## ZNF326, DBIRD complex subunit ZNF326, Gallus gallus

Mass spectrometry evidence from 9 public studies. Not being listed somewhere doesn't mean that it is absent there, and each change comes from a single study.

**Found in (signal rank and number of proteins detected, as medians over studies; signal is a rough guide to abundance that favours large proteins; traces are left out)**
bursa of Fabricius (Gallus gallus with Reticuloendotheliosis virus) — no. 500 of 5600 (1 study)
DT40 cells — no. 580 of 5100 (2 studies, 510 to 660)
brain — no. 730 of 6300 (1 study)
midbrain — no. 1100 of 5800 (1 study)
DF-1 cells (Gallus gallus with Infectious bursal disease virus) — no. 1100 of 2900 (1 study)
embryonic fibroblasts — no. 1100 of 2300 (1 study)
liver — no. 2000 of 5300 (1 study)
DF-1 cells — no. 1500 of 2800 (1 study)

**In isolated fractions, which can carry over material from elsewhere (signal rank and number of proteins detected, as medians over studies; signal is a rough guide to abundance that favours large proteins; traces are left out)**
DT40 cells, chromatin — no. 190 of 4200 (1 study)

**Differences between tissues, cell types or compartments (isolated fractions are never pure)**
migrasomes (collagen) vs cell body [Gallus gallus embryo cells]: 2.7-fold lower (n=3)
migrasomes (trypsin) vs cell body [Gallus gallus embryo cells]: 2.3-fold lower (n=2)